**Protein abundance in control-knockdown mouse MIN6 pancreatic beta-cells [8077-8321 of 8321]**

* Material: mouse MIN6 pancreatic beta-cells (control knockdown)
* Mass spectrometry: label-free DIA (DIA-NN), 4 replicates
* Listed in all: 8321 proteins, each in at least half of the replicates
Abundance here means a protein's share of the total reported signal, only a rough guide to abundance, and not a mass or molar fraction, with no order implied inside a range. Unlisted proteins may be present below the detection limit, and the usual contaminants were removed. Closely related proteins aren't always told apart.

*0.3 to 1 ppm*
UDP-GlcNAc:betaGal beta-1,3-N-acetylglucosaminyltransferase 7 (B3gnt7) [Q8K0J2].

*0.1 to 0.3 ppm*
RIKEN cDNA 1700030K09 gene (1700030K09Rik) [E9Q7C0]; 1-aminocyclopropane-1-carboxylate synthase-like protein 1 (Accs) [A2AIG8]; tRNA-specific adenosine deaminase 1 (Adat1) [Q9JHI2]; Adhesion G protein-coupled receptor A3 (Adgra3) [Q7TT36]; ADP-ribosylation factor-like protein 13B (Arl13b) [Q640N2]; Ankyrin repeat and SOCS box protein 1 (Asb1) [Q9WV74]; Ankyrin repeat and SOCS box protein 3 (Asb3) [Q9WV72]; Ankyrin repeat and SOCS box protein 7 (Asb7) [Q91ZU0]; Biogenesis of lysosome-related organelles complex 1 subunit 5 (Bloc1s5) [Q8R015]; Breast cancer metastasis-suppressor 1 homolog (Brms1) [Q99N20]; Voltage-dependent L-type calcium channel subunit beta-1 (Cacnb1) [Q8R3Z5]; Coiled-coil domain containing 191 (Ccdc191) [J3QQ27]; Coiled-coil domain-containing protein 28B (Ccdc28b) [Q8CEG5]; Cdc42 effector protein 2 (Cdc42ep2) [Q8JZX9]; Cell division cycle-associated protein 7 (Cdca7) [Q9D0M2]; Cell division cycle-associated 7-like protein (Cdca7l) [Q922M5]; Cyclin-dependent kinase 5 activator 2 (Cdk5r2) [O35926]; CCAAT/enhancer-binding protein beta (Cebpb) [P28033]; Centrosomal protein of 70 kDa (Cep70) [Q6IQY5]; Carbohydrate sulfotransferase 8 (Chst8) [Q8BQ86]; Calmin (Clmn) [Q8C5W0]; Metal transporter CNNM1 (Cnnm1) [Q0GA42]; Cytochrome P450 2U1 (Cyp2u1) [Q9CX98]; 5' exonuclease Apollo (Dclre1b) [Q8C7W7]; DExD/H box helicase 60 (Ddx60) [E9PZQ1].
DENN domain-containing protein 5A (Dennd5a) [Q6PAL8]; DENN domain-containing protein 5B (Dennd5b) [A2RSQ0]; Short-chain dehydrogenase/reductase 3 (Dhrs3) [O88876]; Dystrophia myotonica WD repeat-containing protein (Dmwd) [Q08274]; DnaJ homolog subfamily C member 28 (Dnajc28) [Q8VCE1]; Protein-lysine N-methyltransferase EEF2KMT (Eef2kmt) [Q3UZW7]; ETS-related transcription factor Elf-1 (Elf1) [Q60775]; F-box/LRR-repeat protein 14 (Fbxl14) [Q8BID8]; F-box/LRR-repeat protein 19 (Fbxl19) [Q6PB97]; F-box/LRR-repeat protein 3 (Fbxl3) [Q8C4V4]; F-box only protein 5 (Fbxo5) [Q7TSG3]; Fibroblast growth factor 1 (Fgf1) [P61148]; Fibroblast growth factor receptor (Fgfr2) [E9QK53]; Forkhead box protein N3 (Foxn3) [Q499D0]; Glycoprotein integral membrane protein 1 (Ginm1) [Q91WR6]; Zinc finger protein GLIS3 (Glis3) [Q6XP49]; G-protein coupled receptor 39 (Gpr39) [Q5U431]; Glutathione S-transferase Mu 2 (Gstm2) [P15626]; Granzyme M (Gzmm) [O08643]; HAUS augmin-like complex subunit 8 (Haus8) [Q99L00]; Histone deacetylase 5 (Hdac5) [Q9Z2V6]; BLOC-3 complex member HPS1 (Hps1) [O08983]; Immunoglobulin superfamily member 10 (Igsf10) [Q3V1M1]; INO80 complex subunit D (Ino80d) [Q66JY2]; Integrin alpha-2 (Itga2) [Q62469].
Histone acetyltransferase KAT2A (Kat2a) [Q9JHD2]; BTB/POZ domain-containing protein KCTD9 (Kctd9) [Q80UN1]; Lysine-specific demethylase 6B (Kdm6b) [Q5NCY0]; KICSTOR subunit 2 (Kics2) [Q6P1I3]; Kelch domain-containing protein 3 (Klhdc3) [Q8VEM9]; Kelch-like protein 13 (Klhl13) [Q80TF4]; Lysine-rich coiled-coil protein 1 (Krcc1) [Q99JT5]; Leptin receptor overlapping transcript-like 1 (Leprotl1) [Q9CQ74]; Protein lin-54 homolog (Lin54) [Q571G4]; Protein Lines homolog 1 (Lins1) [Q3U1D0]; Leucine-rich repeat-containing protein 75A (Lrrc75a) [Q7TSF4]; U6 snRNA-associated Sm-like protein LSm7 (Lsm7) [Q9CQQ8]; LysM and putative peptidoglycan-binding domain-containing protein 4 (Lysmd4) [Q8CC84]; Mastermind-like protein 1 (Maml1) [Q6T264]; E3 ubiquitin-protein ligase MARCHF7 (Marchf7) [Q9WV66]; MAP/microtubule affinity-regulating kinase 4 (Mark4) [Q8CIP4]; Metallothionein-2 (Mt2) [P02798]; Myotubularin-related protein 11 (Mtmr11) [Q3V1L6]; Myotubularin-related protein 12 (Mtmr12) [Q80TA6]; Nuclear factor of activated T-cells, cytoplasmic 2 (Nfatc2) [Q60591]; Atrial natriuretic peptide receptor 2 (Npr2) [Q6VVW5]; Nuclear speckle splicing regulatory protein 1 (Nsrp1) [Q5NCR9]; Netrin-1 (Ntn1) [O09118]; Noelin (Olfm1) [O88998]; High affinity 3',5'-cyclic-AMP phosphodiesterase 7A (Pde7a) [P70453].
PDZK1-interacting protein 1 (Pdzk1ip1) [Q9CQH0]; Sesquipedalian-1 (Pheta1) [Q8BH49]; Pleckstrin homology domain-containing family F member 2 (Plekhf2) [Q91WB4]; Pleckstrin homology domain-containing family H member 1 (Plekhh1) [Q80TI1]; Phospholipid phosphatase-related protein type 2 (Plppr2) [Q8VCY8]; Peroxisome proliferator-activated receptor gamma coactivator-related protein 1 (Pprc1) [Q6NZN1]; Proline rich 14-like (Prr14l) [E9Q7C4]; Paxillin (Pxn) [Q8VI36]; Apoptosis-associated speck-like protein containing a CARD (Pycard) [Q9EPB4]; UPF0729 protein C18orf32 homolog (Q91WE4); RPA-related protein RADX (Radx) [Q8C779]; RNA-binding protein 38 (Rbm38) [Q62176]; E3 ubiquitin-protein transferase RMND5B (Rmnd5b) [Q91YQ7]; E3 ubiquitin-protein ligase RNF187 (Rnf187) [Q8BFX1]; E3 ubiquitin-protein ligase NRDP1 (Rnf41) [Q8BH75]; X-linked retinitis pigmentosa GTPase regulator (Rpgr) [Q9R0X5]; RNA pseudouridylate synthase domain-containing protein 1 (Rpusd1) [Q8VCZ8]; Ras-related protein R-Ras (Rras) [P10833]; AP-4 complex accessory subunit RUSC2 (Rusc2) [Q80U22]; RWD domain-containing protein 2B (Rwdd2b) [Q99M03]; Protein S100 (S100a1) [Q91V77]; Semaphorin-3E (Sema3e) [P70275]; SH3 domain-containing protein 19 (Sh3d19) [Q91X43]; SKA complex subunit 2 (Ska2) [Q9CR46]; Sodium/potassium/calcium exchanger 3 (Slc24a3) [Q99PD7].
Adenosine 3'-phospho 5'-phosphosulfate transporter 2 (Slc35b3) [F8WGD7]; Glucose-6-phosphate exchanger SLC37A2 (Slc37a2) [Q9WU81]; Anion exchange protein 3 (Slc4a3) [P16283]; SMC5-SMC6 complex localization factor 2 (Slf2) [E9Q839]; Alpha-synuclein (Snca) [O55042]; Sorting nexin-32 (Snx32) [Q80ZJ7]; Spermatogenesis-associated protein 2-like protein (Spata2l) [Q8BNN1]; Serine racemase (Srr) [Q9QZX7]; Beta-galactoside alpha-2,6-sialyltransferase 1 (St6gal1) [Q64685]; Transcription initiation factor TFIID subunit 9 (Taf9) [Q8VI33]; TBC1 domain family, member 19 (Tbc1d19) [Q8VDV7]; Transforming growth factor beta-2 proprotein (Tgfb2) [P27090]; Transforming growth factor beta-3 proprotein (Tgfb3) [P17125]; TIMELESS-interacting protein (Tipin) [Q91WA1]; Trimeric intracellular cation channel type B (Tmem38b) [Q9DAV9]; Transmembrane protease serine 2 (Tmprss2) [Q9JIQ8]; Tenascin-R (Tnr) [Q8BYI9]; E3 ubiquitin-protein ligase Topors (Topors) [Q80Z37]; E3 ubiquitin-protein ligase TRIM39 (Trim39) [Q9ESN2]; E3 ubiquitin-protein ligase TRIM8 (Trim8) [Q99PJ2]; TSC22 domain family protein 2 (Tsc22d2) [E9Q7M2]; tRNA wybutosine-synthesizing protein 3 homolog (Tyw3) [Q8BSA9]; Ubiquitin domain-containing protein 2 (Ubtd2) [Q6PGH0]; Protein unc-13 homolog A (Unc13a) [Q4KUS2]; Bifunctional 3'-5' exonuclease/ATP-dependent helicase WRN (Wrn) [O09053].
Sialate:O-sulfotransferase 1 (Wscd1) [Q80XH4]; DNA repair protein XRCC3 (Xrcc3) [Q9CXE6]; Xylosyltransferase 2 (Xylt2) [Q9EPL0]; Yae1 domain containing 1 (Yae1d1) [Q9DAY6]; Zinc finger and BTB domain-containing protein 49 (Zbtb49) [Q8BXX2]; Palmitoyltransferase ZDHHC18 (Zdhhc18) [Q5Y5T2]; mRNA decay activator protein ZFP36L2 (Zfp36l2) [P23949]; Zinc finger protein 696 (Zfp696) [Q8BG98]; Zinc finger protein 84 (Zfp84) [Q9D654]; 5'-3' DNA helicase ZGRF1 (Zgrf1) [Q0VGT4]; Zinc finger protein 574 (Znf574) [Q8BY46]; Zinc finger X-linked protein ZXDB (Zxdb) [A2CE44].

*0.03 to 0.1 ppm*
Adhesion G protein-coupled receptor B3 (Adgrb3) [Q80ZF8]; Ankyrin repeat domain 12 (Ankrd12) [G5E893]; Adenomatous polyposis coli protein 2 (Apc2) [Q9Z1K7]; Rho GTPase-activating protein 6 (Arhgap6) [O54834]; UDP-GalNAc:beta-1,3-N-acetylgalactosaminyltransferase 2 (B3galnt2) [Q8BG28]; UDP-GlcNAc:betaGal beta-1,3-N-acetylglucosaminyltransferase 8 (B3gnt8) [Q8R3I9]; Bromodomain and WD repeat-containing protein 3 (Brwd3) [A2AHJ4]; Mitotic checkpoint serine/threonine-protein kinase BUB1 (Bub1) [O08901]; Cyclin-Y-like protein 1 (Ccnyl1) [D3YUJ3]; CD151 antigen (Cd151) [O35566]; Tumor necrosis factor receptor superfamily member 5 (Cd40) [P27512]; Cyclin-dependent kinase 10 (Cdk10) [Q3UMM4]; Fractalkine (Cx3cl1) [O35188]; Cytochrome P450 (Cyp2d22) [Q9JKY7]; Disks large homolog 2 (Dlg2) [Q91XM9]; Transcription factor E2F7 (E2f7) [Q6S7F2]; EP300-interacting inhibitor of differentiation 2 (Eid2) [Q6X7S9]; Eukaryotic translation initiation factor 1b (Eif1b) [Q9CXU9]; ER membrane protein complex subunit 9 (Emc9) [Q9DB76]; Ecto-NOX disulfide-thiol exchanger 2 (Enox2) [Q8R0Z2]; Ephrin type-A receptor 8 (Epha8) [O09127]; ETS translocation variant 3 (Etv3) [Q8R4Z4].
Family with sequence similarity 184, member A (Fam184a) [E9PW83]; E3 ubiquitin-protein ligase FANCL (Fancl) [Q9CR14]; F-box/WD repeat-containing protein 4 (Fbxw4) [Q9JMJ2]; Forkhead box protein M1 (Foxm1) [O08696]; Friend virus susceptibility protein 1 (Fv1) [P70213]; G patch domain-containing protein 2-like (Gpatch2l) [Q6PE65]; GREB1-like protein (Greb1l) [B9EJV3]; Gamma-secretase-activating protein (Gsap) [Q3TCV3]; Potassium/sodium hyperpolarization-activated cyclic nucleotide-gated channel 1 (Hcn1) [O88704]; Protein HEXIM2 (Hexim2) [Q3TVI4]; Homeodomain-interacting protein kinase 1 (Hipk1) [O88904]; Immunoglobulin superfamily member 3 (Igsf3) [Q6ZQA6]; Voltage-gated inwardly rectifying potassium channel KCNH2 (Kcnh2) [O35219]; Histone-lysine N-methyltransferase KMT5B (Kmt5b) [Q3U8K7]; Latent-transforming growth factor beta-binding protein 4 (Ltbp4) [Q8K4G1]; Tumor necrosis factor receptor superfamily member 3 (Ltbr) [P50284]; Mediator of RNA polymerase II transcription subunit 13-like (Med13l) [Q6JPI3]; MICOS complex subunit MIC13 (Micos13) [Q8R404]; Myeloid/lymphoid or mixed-lineage leukemia (Mllt6) [B1AR09]; C-type mannose receptor 2 (Mrc2) [Q64449]; Mitochondrial ribosome associated GTPase 2 (Mtg2) [A2AFK4]; Unconventional myosin-VIIb (Myo7b) [Q99MZ6].
NEDD4-binding protein 3 (N4bp3) [Q8C7U1]; Serine/threonine-protein kinase Nek8 (Nek8) [Q91ZR4]; Nucleolus and neural progenitor protein (Nepro) [Q8R2U2]; NF-kappa-B inhibitor epsilon (Nfkbie) [O54910]; Prolyl 3-hydroxylase 2 (P3h2) [Q8CG71]; Period circadian protein homolog 2 (Per2) [O54943]; Pyroglutamyl-peptidase 1 (Pgpep1) [Q9ESW8]; Phospholipid phosphatase 3 (Plpp3) [Q99JY8]; Protein phosphatase Mn(2+)-dependent 1K (Ppm1k) [Q8BXN7]; Serine/threonine-protein phosphatase 2A 55 kDa regulatory subunit B gamma isoform (Ppp2r2c) [Q8BG02]; Papillary Renal Cell carcinoma (Translocation-associated) (Prcc) [Q9EQC8]; cGMP-dependent protein kinase 1 (Prkg1) [P0C605]; Proteasome subunit beta type-10 (Psmb10) [O35955]; Protein tyrosine phosphatase type IVA 3 (Ptp4a3) [Q9D658]; UPF0547 protein C16orf87 homolog (Q9CR55); Ras-related protein Rab-3B (Rab3b) [Q9CZT8]; Ras-related protein Rab-3C (Rab3c) [P62823]; Rhomboid domain-containing protein 2 (Rhbdd2) [Q8VEK2]; Aminopeptidase RNPEPL1 (Rnpepl1) [G5E872]; Selenoprotein P (Selenop) [P70274]; SET-binding protein (Setbp1) [Q9Z180]; snRNA-activating protein complex subunit 4 (Snapc4) [Q8BP86].
TBC1 domain family member 30 (Tbc1d30) [Q69ZT9]; Zinc finger transcription factor Trps1 (Trps1) [Q925H1]; Tau-tubulin kinase 2 (Ttbk2) [Q3UVR3]; Tubulin polyglutamylase TTLL5 (Ttll5) [Q8CHB8]; Ubiquitin-associated and SH3 domain-containing protein B (Ubash3b) [Q8BGG7]; Dicarboxylate carrier UCP2 (Ucp2) [P70406]; VCP nuclear cofactor family member 2 (Vcf2) [E9PZH0]; VPS9 domain-containing protein 1 (Vps9d1) [Q8C190]; WASP homolog-associated protein with actin, membranes and microtubules (Whamm) [Q571B6]; Zinc finger protein 275 (Zfp275) [G3X904]; Zinc finger protein 407 (Zfp407) [G3UVV3]; Zinc finger protein with KRAB and SCAN domains 3 (Zkscan3) [Q91VW9]; Zinc finger protein 507 (Znf507) [Q6ZPY5].

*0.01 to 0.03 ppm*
Agrin (Agrn) [A2ASQ1]; Angiopoietin-related protein 1 (Angptl1) [Q640P2]; Arf-GAP with Rho-GAP domain, ANK repeat and PH domain-containing protein 2 (Arap2) [Q8BZ05]; Polycomb group protein ASXL1 (Asxl1) [P59598]; Cytidine and dCMP deaminase domain-containing protein 1 (Cdadc1) [Q8BMD5]; CUE domain-containing protein 1 (Cuedc1) [Q8R3V6]; ETS domain-containing transcription factor ERF (Erf) [P70459]; FAS-associated death domain protein (Fadd) [Q61160]; Fanconi anemia, complementation group E (Fance) [B8JJD3]; Gremlin-1 (Grem1) [O70326]; Protocadherin gamma C3 (Pcdhgc3) [Q91XX1]; Pleckstrin-2 (Plek2) [Q9WV52]; Ras-responsive element-binding protein 1 (Rreb1) [Q3UH06]; Sideroflexin-4 (Sfxn4) [Q925N1]; Voltage-gated purine nucleotide uniporter SLC17A9 (Slc17a9) [Q8VCL5]; SPARC-like protein 1 (Sparcl1) [P70663]; THO complex subunit 2 (Thoc2l) [E9Q5E2]; U6 snRNA (guanine-N(2))-methyltransferase THUMPD2 (Thumpd2) [Q9CZB3]; TNFAIP3-interacting protein 2 (Tnip2) [Q99JG7]; Thiosulfate sulfurtransferase/rhodanese-like domain-containing protein 2 (Tstd2) [Q3U269]; Guanine nucleotide exchange factor VAV2 (Vav2) [Q60992]; Zinc finger BED domain-containing protein 6 (Zbed6) [D2EAC2]; CtBP-interacting BTB zinc finger protein (Zbtb38) [Q3LR78].

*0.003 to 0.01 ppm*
Voltage-dependent N-type calcium channel subunit alpha-1B (Cacna1b) [O55017]; GTP-binding protein GEM (Gem) [P55041]; Equilibrative nucleoside transporter 2 (Slc29a2) [Q61672]; Sugar transporter SWEET1 (Slc50a1) [Q9CXK4]; Tubulin epsilon and delta complex protein 1 (Tedc1) [Q3UK37].